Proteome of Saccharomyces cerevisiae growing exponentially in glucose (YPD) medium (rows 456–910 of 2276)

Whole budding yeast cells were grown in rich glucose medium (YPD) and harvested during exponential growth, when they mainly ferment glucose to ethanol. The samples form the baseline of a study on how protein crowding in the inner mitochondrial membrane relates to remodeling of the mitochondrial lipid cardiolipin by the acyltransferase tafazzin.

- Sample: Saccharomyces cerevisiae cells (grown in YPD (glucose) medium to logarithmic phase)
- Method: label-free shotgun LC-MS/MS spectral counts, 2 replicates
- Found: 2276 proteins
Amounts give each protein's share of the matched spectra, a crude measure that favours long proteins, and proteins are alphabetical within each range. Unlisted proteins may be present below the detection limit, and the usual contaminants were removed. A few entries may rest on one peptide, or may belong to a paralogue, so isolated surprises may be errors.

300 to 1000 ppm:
- AAH1, Adenine deaminase
- ABF2, ARS-binding factor 2, mitochondrial
- ABP140, tRNA(Thr) (cytosine(32)-N(3))-methyltransferase
- ACH1, Acetyl-CoA hydrolase
- ADE1, Phosphoribosylaminoimidazole-succinocarboxamide synthase
- ADE2, Phosphoribosylaminoimidazole carboxylase
- ADE4, Amidophosphoribosyltransferase
- ADH3, Alcohol dehydrogenase 3, mitochondrial
- AHA1, Hsp90 co-chaperone AHA1
- AIP1, Actin-interacting protein 1
- ALD3, Aldehyde dehydrogenase [NAD(P)+] 2
- ALO1, D-arabinono-1,4-lactone oxidase
- AMD1, AMP deaminase
- APA1, Protein APA1
- APE1, Vacuolar aminopeptidase 1
- APE3, Aminopeptidase Y
- APL4, AP-1 complex subunit gamma-1
- APL6, AP-3 complex subunit beta
- APT1, Adenine phosphoribosyltransferase 1
- ARF1, ADP-ribosylation factor 1
- ARG5,6, Protein ARG5,6, mitochondrial
- ARG7, Arginine biosynthesis bifunctional protein ArgJ, mitochondrial
- ARI1, NADPH-dependent aldehyde reductase ARI1
- ARO2, Chorismate synthase ARO2
- ARO7, Chorismate mutase
- ARX1, Probable metalloprotease ARX1
- ATP3, ATP synthase subunit gamma, mitochondrial
- ATP4, ATP synthase subunit 4, mitochondrial
- ATP5, ATP synthase subunit 5, mitochondrial
- AYR1, NADPH-dependent 1-acyldihydroxyacetone phosphate reductase
- BCH1, Protein BCH1
- BCP1, Protein BCP1
- BCY1, cAMP-dependent protein kinase regulatory subunit
- BEM2, GTPase-activating protein BEM2/IPL2
- BGL2, Glucan 1,3-beta-glucosidase
- BMH1, Protein BMH1
- BNA3, Probable kynurenine--oxoglutarate transaminase BNA3
- BRE5, UBP3-associated protein BRE5
- CAB2, Phosphopantothenate--cysteine ligase CAB2
- CAJ1, Protein CAJ1
- CAR1, Arginase
- CBR1, NADH-cytochrome b5 reductase 1
- CCR4, CCR4-Not complex 3'-5'-exoribonuclease subunit Ccr4
- CCS1, Superoxide dismutase 1 copper chaperone
- CDC10, Cell division control protein 10
- CDC11, Cell division control protein 11
- CDC12, Cell division control protein 12
- CDC3, Cell division control protein 3
- CDC37, Hsp90 co-chaperone Cdc37
- CDC53, Cell division control protein 53
- CDC55, Protein phosphatase PP2A regulatory subunit B
- CHA1, Catabolic L-serine/threonine dehydratase
- CHS5, Chitin biosynthesis protein CHS5
- CIC1, Proteasome-interacting protein CIC1
- CIR2, Probable electron transfer flavoprotein-ubiquinone oxidoreductase, mitochondrial
- COF1, Cofilin
- COQ5, 2-methoxy-6-polyprenyl-1,4-benzoquinol methylase, mitochondrial
- CPR5, Peptidyl-prolyl cis-trans isomerase D
- CPR6, Peptidyl-prolyl cis-trans isomerase CPR6
- CPS1, Carboxypeptidase S
- CRP1, Cruciform DNA-recognizing protein 1
- CSE1, Importin alpha re-exporter
- CSR1, Phosphatidylinositol transfer protein CSR1
- CTR9, RNA polymerase-associated protein CTR9
- CWH41, Mannosyl-oligosaccharide glucosidase
- CYC8, General transcriptional corepressor CYC8
- DBP9, ATP-dependent RNA helicase DBP9
- DCS1, m7GpppX diphosphatase
- DEF1, RNA polymerase II degradation factor 1
- DNM1, Dynamin-related protein DNM1
- DPL1, Sphingosine-1-phosphate lyase
- DPM1, Dolichol-phosphate mannosyltransferase
- EBP2, rRNA-processing protein EBP2
- ECM29, Proteasome component ECM29
- EGD1, Nascent polypeptide-associated complex subunit beta-1
- EGD2, Nascent polypeptide-associated complex subunit alpha
- EMC1, ER membrane protein complex subunit 1
- EMW1, Essential for maintenance of the cell wall protein 1
- END3, Actin cytoskeleton-regulatory complex protein END3
- ENP1, Essential nuclear protein 1
- ENT3, Epsin-3
- ERB1, Ribosome biogenesis protein ERB1
- ERG1, Squalene epoxidase ERG1
- ERG12, Mevalonate kinase
- ERG27, 3-keto-steroid reductase ERG27
- ERG5, C-22 sterol desaturase ERG5
- ERO1, Endoplasmic oxidoreductin-1
- ETR1, Enoyl-[acyl-carrier-protein] reductase, mitochondrial
- EUG1, Protein disulfide-isomerase EUG1
- EXG1, Glucan 1,3-beta-glucosidase I/II
- FOL2, GTP cyclohydrolase 1
- FPR3, Peptidyl-prolyl cis-trans isomerase
- FSH1, Family of serine hydrolases 1
- GCD6, Translation initiation factor eIF2B subunit epsilon
- GCN3, Translation initiation factor eIF2B subunit alpha
- GCS1, ADP-ribosylation factor GTPase-activating protein GCS1
- GCV1, Aminomethyltransferase, mitochondrial
- GCV2, Glycine dehydrogenase (decarboxylating), mitochondrial
- GDA1, Guanosine-diphosphatase
- GEA2, ARF guanine-nucleotide exchange factor 2
- GET3, ATPase GET3
- GET4, Golgi to ER traffic protein 4
- GGA2, ADP-ribosylation factor-binding protein GGA2
- GGC1, Mitochondrial GTP/GDP carrier protein 1
- GLC7, Serine/threonine-protein phosphatase PP1-2
- GLN1, Glutamine synthetase
- GPD1, Glycerol-3-phosphate dehydrogenase [NAD(+)] 1
- GPD2, Glycerol-3-phosphate dehydrogenase [NAD(+)] 2, mitochondrial
- GPP2, Glycerol-1-phosphate phosphohydrolase 2
- GRE2, NADPH-dependent methylglyoxal reductase GRE2
- GTT1, Glutathione S-transferase 1
- GUK1, Guanylate kinase
- GVP36, Protein GVP36
- HBS1, Elongation factor 1 alpha-like protein
- HCR1, Eukaryotic translation initiation factor 3 subunit J
- HEF3, Elongation factor 3B
- HEK2, Heterogeneous nuclear rnp K-like protein 2
- HEM1, 5-aminolevulinate synthase, mitochondrial
- HEM13, Oxygen-dependent coproporphyrinogen-III oxidase
- HEM15, Ferrochelatase, mitochondrial
- HEM2, Delta-aminolevulinic acid dehydratase
- HGH1, Protein HGH1
- HHF1, Histone H4
- HIS5, Histidinol-phosphate aminotransferase
- HMT1, Protein arginine N-methyltransferase 1
- HOG1, Mitogen-activated protein kinase HOG1
- HPT1, Hypoxanthine-guanine phosphoribosyltransferase
- HRI1, Protein HRI1
- HRP1, Nuclear polyadenylated RNA-binding protein 4
- HSP42, Heat shock protein 42
- HTA1/HTA2, Histone H2A.1
- HYR1, Glutathione peroxidase-like peroxiredoxin HYR1
- IDH1, Isocitrate dehydrogenase [NAD] subunit 1, mitochondrial
- IDI1, Isopentenyl-diphosphate delta-isomerase
- IFA38, Very-long-chain 3-oxoacyl-CoA reductase
- KGD2, Dihydrolipoyllysine-residue succinyltransferase component of 2-oxoglutarate dehydrogenase complex, mitochondrial
- KRE2, Glycolipid 2-alpha-mannosyltransferase
- KTR1, Alpha-1,2 mannosyltransferase KTR1
- KTR3, Probable mannosyltransferase KTR3
- LAP3, Cysteine proteinase 1, mitochondrial
- LCB1, Serine palmitoyltransferase 1
- LEU9, 2-isopropylmalate synthase 2, mitochondrial
- LHP1, La protein homolog
- LHS1, Heat shock protein 70 homolog LHS1
- LSC2, Succinate--CoA ligase [ADP-forming] subunit beta, mitochondrial
- LSG1, Large subunit GTPase 1
- LYS1, Saccharopine dehydrogenase [NAD(+), L-lysine-forming]
- LYS20, Homocitrate synthase, cytosolic isozyme
- LYS4, Homoaconitase, mitochondrial
- MAE1, NAD-dependent malic enzyme, mitochondrial
- MAK21, Ribosome biogenesis protein MAK21
- MAK5, ATP-dependent RNA helicase MAK5
- MAP1, Methionine aminopeptidase 1
- MAP2, Methionine aminopeptidase 2
- MBF1, Multiprotein-bridging factor 1
- MCK1, Protein kinase MCK1
- MCM3, DNA replication licensing factor MCM3
- MCM4, DNA replication licensing factor MCM4
- MCM6, DNA replication licensing factor MCM6
- MCR1, NADH-cytochrome b5 reductase 2
- MDM38, Mitochondrial distribution and morphology protein 38
- MDY2, Ubiquitin-like protein MDY2
- MET10, Sulfite reductase [NADPH] flavoprotein component
- MET5, Sulfite reductase [NADPH] subunit beta
- MGE1, GrpE protein homolog, mitochondrial
- MIC60, MICOS complex subunit MIC60
- MMF1, Protein MMF1, mitochondrial
- MNN11, Probable alpha-1,6-mannosyltransferase MNN11
- MNN2, Alpha-1,2-mannosyltransferase MNN2
- MNN5, Alpha-1,2-mannosyltransferase MNN5
- MPP10, U3 small nucleolar RNA-associated protein MPP10
- MRI1, Methylthioribose-1-phosphate isomerase
- MRP8, Uncharacterized protein MRP8
- MRT4, Ribosome assembly factor MRT4
- MSC7, Putative aldehyde dehydrogenase-like protein YHR039C
- MSS116, ATP-dependent RNA helicase MSS116, mitochondrial
- MTC1, Maintenance of telomere capping protein 1
- MVD1, Diphosphomevalonate decarboxylase
- MYO5, Myosin-5
- NAN1, NET1-associated nuclear protein 1
- NAP1, Nucleosome assembly protein
- NDI1, Rotenone-insensitive NADH-ubiquinone oxidoreductase, mitochondrial
- NIF3, NGG1-interacting factor 3
- NMA1, Nicotinamide/nicotinic acid mononucleotide adenylyltransferase 1
- NMA111, Pro-apoptotic serine protease NMA111
- NMD3, 60S ribosomal export protein NMD3
- NMT1, Glycylpeptide N-tetradecanoyltransferase
- NOG2, Nucleolar GTP-binding protein 2
- NOP13, Nucleolar protein 13
- NOP2, 25S rRNA (cytosine(2870)-C(5))-methyltransferase
- NOP4, Nucleolar protein 4
- NOT3, General negative regulator of transcription subunit 3
- NSP1, Nucleoporin NSP1
- NUP133, Nucleoporin NUP133
- NUP145, Nucleoporin NUP145
- NUP159, Nucleoporin NUP159
- NUP192, Nucleoporin NUP192
- OM45, Mitochondrial outer membrane protein OM45
- OSH7, Oxysterol-binding protein homolog 7
- OXP1, 5-oxoprolinase
- PAA1, Polyamine N-acetyltransferase 1
- PAN1, Actin cytoskeleton-regulatory complex protein PAN1
- PAN5, 2-dehydropantoate 2-reductase
- PAT1, Deadenylation-dependent mRNA-decapping factor PAT1
- PBP1, PAB1-binding protein 1
- PCM1, Phosphoacetylglucosamine mutase
- PCS60, Oxalate--CoA ligase
- PDC5, Pyruvate decarboxylase isozyme 2
- PDR16, Phosphatidylinositol transfer protein PDR16
- PDR5, Pleiotropic ABC efflux transporter of multiple drugs
- PDX1, Pyruvate dehydrogenase complex protein X component, mitochondrial
- PDX3, Pyridoxamine 5'-phosphate oxidase
- PEP1, Vacuolar protein sorting/targeting protein VPS10
- PFY1, Profilin
- PGA3, Plasma membrane-associated coenzyme Q6 reductase PGA3
- PGM1, Phosphoglucomutase 1
- PHB1, Prohibitin-1
- PHB2, Prohibitin-2
- PHO13, 4-nitrophenylphosphatase
- PHO86, Inorganic phosphate transporter PHO86
- PHO88, SRP-independent targeting protein 3
- PIM1, Lon protease homolog, mitochondrial
- PMT1, Dolichyl-phosphate-mannose--protein mannosyltransferase 1
- PMT2, Dolichyl-phosphate-mannose--protein mannosyltransferase 2
- POL5, rDNA transcriptional regulator POL5
- PPX1, Polyphosphatase
- PRC1, Carboxypeptidase Y
- PRE10, Probable proteasome subunit alpha type-7
- PRE4, Proteasome subunit beta type-7
- PRE5, Proteasome subunit alpha type-6
- PRE7, Proteasome subunit beta type-6
- PRE8, Proteasome subunit alpha type-2
- PRO1, Glutamate 5-kinase
- PRO3, Pyrroline-5-carboxylate reductase
- PRS1, Ribose-phosphate pyrophosphokinase 1
- PRS3, Ribose-phosphate pyrophosphokinase 3
- PRS5, Ribose-phosphate pyrophosphokinase 5
- PST2, Protoplast secreted protein 2
- PUP2, Proteasome subunit alpha type-5
- PWP1, Periodic tryptophan protein 1
- PYP1, Polyol phosphate phosphatase PYP1
- QNS1, Glutamine-dependent NAD(+) synthetase
- QRI1, UDP-N-acetylglucosamine pyrophosphorylase
- RAD23, UV excision repair protein RAD23
- RAP1, DNA-binding protein RAP1
- RAS2, Ras-like protein 2
- RBG1, Ribosome-interacting GTPase 1
- RCF2, Respiratory supercomplex factor 2, mitochondrial
- RCK2, Serine/threonine-protein kinase RCK2
- REB1, DNA-binding protein REB1
- RFA1, Replication factor A protein 1
- RFS1, Protein RFS1
- RIA1, Ribosome assembly protein 1
- RIB4, 6,7-dimethyl-8-ribityllumazine synthase
- RIX1, Pre-rRNA-processing protein RIX1
- RIX7, Ribosome biogenesis ATPase RIX7
- RLP7, Ribosome biogenesis protein RLP7
- RPB3, DNA-directed RNA polymerase II subunit RPB3
- RPC40, DNA-directed RNA polymerases I and III subunit RPAC1
- RPE1, Ribulose-phosphate 3-epimerase
- RPF2, Ribosome biogenesis protein RPF2
- RPL22A, Large ribosomal subunit protein eL22A
- RPL23A/RPL23B, Large ribosomal subunit protein uL14A
- RPL32, Large ribosomal subunit protein eL32
- RPL37A, Large ribosomal subunit protein eL37A
- RPL38, Large ribosomal subunit protein eL38
- RPL43A/RPL43B, Large ribosomal subunit protein eL43A
- RPL6A, Large ribosomal subunit protein eL6A
- RPL8B, Large ribosomal subunit protein eL8B
- RPN10, 26S proteasome regulatory subunit RPN10
- RPN11, Ubiquitin carboxyl-terminal hydrolase RPN11
- RPN12, 26S proteasome regulatory subunit RPN12
- RPN3, 26S proteasome regulatory subunit RPN3
- RPN5, 26S proteasome regulatory subunit RPN5
- RPN6, 26S proteasome regulatory subunit RPN6
- RPN7, 26S proteasome regulatory subunit RPN7
- RPN8, 26S proteasome regulatory subunit RPN8
- RPN9, 26S proteasome regulatory subunit RPN9
- RPS11A/RPS11B, Small ribosomal subunit protein uS17A
- RPS1A, Small ribosomal subunit protein eS1A
- RPS23A/RPS23B, Small ribosomal subunit protein uS12A
- RPS28A, Small ribosomal subunit protein eS28A
- RPS30A/RPS30B, Small ribosomal subunit protein eS30A
- RPT1, 26S proteasome regulatory subunit 7 homolog
- RPT5, 26S proteasome regulatory subunit 6A
- RRB1, Ribosome assembly protein RRB1
- RRP1, Ribosomal RNA-processing protein 1
- RRP3, ATP-dependent rRNA helicase RRP3
- RSC4, Chromatin structure-remodeling complex subunit RSC4
- RSC8, Chromatin structure-remodeling complex protein RSC8
- RVS167, Reduced viability upon starvation protein 167
- SAM2, S-adenosylmethionine synthase 2
- SAR1, Small COPII coat GTPase SAR1
- SAS10, Something about silencing protein 10
- SBP1, Single-stranded nucleic acid-binding protein
- SCL1, Proteasome subunit alpha type-1
- SCS2, Vesicle-associated membrane protein-associated protein SCS2
- SDH1, Succinate dehydrogenase [ubiquinone] flavoprotein subunit, mitochondrial
- SEC16, COPII coat assembly protein SEC16
- SEC17, Alpha-soluble NSF attachment protein
- SEC28, Coatomer subunit epsilon
- SEC4, Ras-related protein SEC4
- SEC61, Protein transport protein SEC61
- SEY1, Protein SEY1
- SFB3, SED5-binding protein 3
- SFM1, Protein arginine N-methyltransferase SFM1
- SHB17, Sedoheptulose 1,7-bisphosphatase
- SHE10, Outer spore wall assembly protein SHE10
- SHP1, UBX domain-containing protein 1
- SKI3, Superkiller protein 3
- SLA1, Actin cytoskeleton-regulatory complex protein SLA1
- SLY1, Protein SLY1
- SMI1, Cell wall assembly regulator SMI1
- SOD2, Superoxide dismutase [Mn], mitochondrial
- SOL3, 6-phosphogluconolactonase 3
- SPA2, Protein SPA2
- SPF1, Endoplasmic reticulum transmembrane helix translocase
- SPN1, Transcription factor SPN1
- SRP54, Signal recognition particle subunit SRP54
- SRP72, Signal recognition particle subunit SRP72
- SSA4, Heat shock protein SSA4
- SSD1, Protein SSD1
- SSF1, Ribosome biogenesis protein SSF1
- STE23, A-factor-processing enzyme
- STE24, CAAX prenyl protease 1
- SVF1, Ceramide-binding protein SVF1
- SVL3, Styryl dye vacuolar localization protein 3
- SWI3, SWI/SNF complex subunit SWI3
- SYP1, Suppressor of yeast profilin deletion
- TCB1, Tricalbin-1
- THR1, Homoserine kinase
- TIF35, Eukaryotic translation initiation factor 3 subunit G
- TIF4632, Eukaryotic initiation factor 4F subunit p130
- TIM44, Mitochondrial import inner membrane translocase subunit TIM44
- TIM50, Mitochondrial import inner membrane translocase subunit TIM50
- TOM1, E3 ubiquitin-protein ligase TOM1
- TOM40, Mitochondrial import receptor subunit TOM40
- TOM71, Protein TOM71
- TOP2, DNA topoisomerase 2
- TPM1, Tropomyosin-1
- TPS3, Trehalose synthase complex regulatory subunit TPS3
- TRA1, SAGA complex/NuA4 acetyltransferase complex subunit TRA1
- TRM1, tRNA (guanine(26)-N(2))-dimethyltransferase, mitochondrial
- TRM82, tRNA (guanine-N(7)-)-methyltransferase non-catalytic subunit TRM82
- TRP3, Multifunctional tryptophan biosynthesis protein
- TSR1, Ribosome biogenesis protein TSR1
- TUB1, Tubulin alpha-1 chain
- UBP2, Ubiquitin carboxyl-terminal hydrolase 2
- UBP3, Ubiquitin carboxyl-terminal hydrolase 3
- UBP6, Ubiquitin carboxyl-terminal hydrolase 6
- UFD4, Ubiquitin fusion degradation protein 4
- UGA1, 4-aminobutyrate aminotransferase
- URA5, Orotate phosphoribosyltransferase 1
- URA6, Uridylate kinase
- URB1, Nucleolar pre-ribosomal-associated protein 1
- USO1, Intracellular protein transport protein USO1
- UTP13, U3 small nucleolar RNA-associated protein 13
- UTP20, U3 small nucleolar RNA-associated protein 20
- UTP22, U3 small nucleolar RNA-associated protein 22
- UTP4, U3 small nucleolar RNA-associated protein 4
- UTP5, U3 small nucleolar RNA-associated protein 5
- UTP9, U3 small nucleolar RNA-associated protein 9
- VAC8, Vacuolar protein 8
- VIP1, Inositol hexakisphosphate and diphosphoinositol-pentakisphosphate kinase
- VMA6, V-type proton ATPase subunit d
- VMA8, V-type proton ATPase subunit D
- VPS13, Intermembrane lipid transfer protein VPS13
- VPS74, Vacuolar protein sorting-associated protein 74
- VTC2, Vacuolar transporter chaperone complex subunit 2
- VTC4, Vacuolar transporter chaperone complex subunit 4
- WBP1, Dolichyl-diphosphooligosaccharide--protein glycosyltransferase subunit WBP1
- YBL036C, Pyridoxal phosphate homeostasis protein
- YBR056W, Uncharacterized glycosyl hydrolase YBR056W
- YCK2, Casein kinase I homolog 2
- YCP4, Flavoprotein-like protein YCP4
- YER156C, MYG1 protein YER156C
- YFR006W, Uncharacterized peptidase YFR006W
- YGR210C, Uncharacterized GTP-binding protein YGR210C
- YIR035C, Uncharacterized oxidoreductase YIR035C
- YKR018C, IML2-like protein YKR018C
- YKT6, Synaptobrevin homolog YKT6
- YMR027W, Damage-control phosphatase YMR027W
- YMR196W, Uncharacterized protein YMR196W
- YMR315W, Uncharacterized protein YMR315W
- YNK1, Nucleoside diphosphate kinase
- YNR021W, UPF0674 endoplasmic reticulum membrane protein YNR021W
- YPL225W, Protein PBDC1 homolog
- YPR1, Aldehyde reductase YPR1
- YPR127W, Putative pyridoxal reductase
- YPT32, GTP-binding protein YPT32/YPT11
- YRA1, RNA annealing protein YRA1
- YRB1, Ran-specific GTPase-activating protein 1
- YTM1, Ribosome biogenesis protein YTM1
- ZPR1, Zinc finger chaperone ZPR1

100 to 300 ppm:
- ALT1, Alanine aminotransferase, mitochondrial
- APE4, Aspartyl aminopeptidase 4
- ARP4, Actin-related protein 4
- BRE1, E3 ubiquitin-protein ligase BRE1
- CDC28, Cyclin-dependent kinase 1
- CKA1, Casein kinase II subunit alpha
- CKA2, Casein kinase II subunit alpha'
- DDR48, Stress protein DDR48
- DJP1, DnaJ-like protein 1
- DPH5, Diphthine methyl ester synthase
- DSE4, Glucan endo-1,3-beta-D-glucosidase 1
- ESF1, Pre-rRNA-processing protein ESF1
- ETT1, Enhancer of translation termination 1
- FES1, Hsp70 nucleotide exchange factor FES1
- FPR1, FK506-binding protein 1
- FRA1, Putative Xaa-Pro aminopeptidase FRA1
- GLC3, 1,4-alpha-glucan-branching enzyme
- GSH2, Glutathione synthetase GSH2
- HFD1, Fatty aldehyde dehydrogenase HFD1
- HNT1, Adenosine 5'-monophosphoramidase HNT1
- HSP31, Glutathione-independent glyoxalase HSP31
- KAP104, Importin subunit beta-2
- KAP122, Importin beta-like protein KAP122
- KRI1, Protein KRI1
- MET22, 3'(2'),5'-bisphosphate nucleotidase
- MLC1, Myosin light chain 1
- NAB3, Nuclear polyadenylated RNA-binding protein 3
- NFS1, Cysteine desulfurase, mitochondrial
- NOB1, 20S-pre-rRNA D-site endonuclease NOB1
- NOP14, Nucleolar complex protein 14
- NPA3, GPN-loop GTPase 1
- PAF1, RNA polymerase II-associated protein 1
- PHO8, Repressible alkaline phosphatase
- POL30, Proliferating cell nuclear antigen
- PRE1, Proteasome subunit beta type-4
- PRE6, Proteasome subunit alpha type-4
- PTC2, Protein phosphatase 2C homolog 2
- RDI1, Rho GDP-dissociation inhibitor
- RET1, DNA-directed RNA polymerase III subunit RPC2
- RKI1, Ribose-5-phosphate isomerase
- RPS26A, Small ribosomal subunit protein eS26A
- RPS9B, Small ribosomal subunit protein uS4B
- RQC2, Ribosome quality control complex subunit 2
- RSC9, Chromatin structure-remodeling complex subunit RSC9
- SAP190, SIT4-associating protein SAP190
- SBA1, Co-chaperone protein SBA1
- SNF1, Carbon catabolite-derepressing protein kinase
- SRM1, Guanine nucleotide exchange factor SRM1
- SSE2, Heat shock protein homolog SSE2
- SSO2, Protein SSO2
- TRX1, Thioredoxin-1
- TUM1, Thiosulfate sulfurtransferase TUM1
- UBP15, Ubiquitin carboxyl-terminal hydrolase 15
- URA4, Dihydroorotase
- URE2, Transcriptional regulator URE2
- UTP15, U3 small nucleolar RNA-associated protein 15
- UTP8, U3 small nucleolar RNA-associated protein 8
- VPS21, Vacuolar protein sorting-associated protein 21
- VPS4, Vacuolar protein sorting-associated protein 4
- YFR016C, Uncharacterized protein YFR016C
- YLH47, LETM1 domain-containing protein YLH47, mitochondrial